Title: LEMD2 LEM domain containing 2 in Bos taurus [E1B828]

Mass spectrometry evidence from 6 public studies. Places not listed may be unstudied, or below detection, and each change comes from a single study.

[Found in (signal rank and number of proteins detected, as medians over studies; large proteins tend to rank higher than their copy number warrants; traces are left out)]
testis — no. 1400 of 4400 (1 study)
myoblasts — no. 1500 of 4800 (1 study)
blastocyst — no. 1100 of 2300 (1 study)
cumulus cells — no. 1100 of 2100 (1 study)
rumen epithelium — no. 1700 of 3000 (1 study)
granulosa cells — no. 2500 of 4100 (1 study)

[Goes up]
primary bovine myoblast lines derived from skeletal muscle and expanded in culture | conventional differentiation medium vs undifferentiated myoblasts in myoblast medium | 1.6× (n=2)